**Zea mays LOC100281791 Chlorophyll a-b binding protein, chloroplastic [B6SSN3]**

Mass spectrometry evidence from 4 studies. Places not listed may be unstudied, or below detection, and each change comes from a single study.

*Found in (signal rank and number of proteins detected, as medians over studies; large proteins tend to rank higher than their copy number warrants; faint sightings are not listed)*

- leaf	#83 of 1500 (2 studies, 75 to 91)
- leaf (Zea mays with Bipolaris maydis)	#120 of 680 (1 study)

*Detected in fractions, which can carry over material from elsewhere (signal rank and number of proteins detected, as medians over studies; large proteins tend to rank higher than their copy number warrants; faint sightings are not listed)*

- leaf, depleted of abundant proteins	#430 of 2100 (1 study)